**Rhizobium favelukesii mdh3 Malate dehydrogenase [W6RZ57]**

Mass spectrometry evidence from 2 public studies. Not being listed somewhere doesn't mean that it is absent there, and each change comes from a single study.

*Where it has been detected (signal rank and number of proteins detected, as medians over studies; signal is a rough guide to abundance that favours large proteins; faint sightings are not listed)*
• cultured cells | no. 76 of 3300 (1 study)

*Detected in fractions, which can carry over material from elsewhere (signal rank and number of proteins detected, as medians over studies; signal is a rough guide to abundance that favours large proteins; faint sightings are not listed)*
• cultured cells, membranes | no. 7 of 2800 (1 study)
• cultured cells, cytosol | no. 6 of 1800 (1 study)
• cultured cells, culture medium | no. 100 of 1000 (1 study)